# Staphylococcus aureus SAOUHSC_01630, Rhodanese domain-containing protein

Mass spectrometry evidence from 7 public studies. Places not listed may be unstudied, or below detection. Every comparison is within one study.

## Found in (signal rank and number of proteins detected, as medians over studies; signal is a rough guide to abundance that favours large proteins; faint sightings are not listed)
cultured cells: #430 of 1500 (6 studies, 250 to 690)

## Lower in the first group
monensin-resistant mutant 3 vs susceptible parent strain, in Staphylococcus aureus USA300 JE2 strains grown in Mueller-Hinton broth: 1.5-fold (n=2)
monensin-resistant mutant 4 vs susceptible parent strain, in Staphylococcus aureus USA300 JE2 strains grown in Mueller-Hinton broth: 1.4-fold (n=2)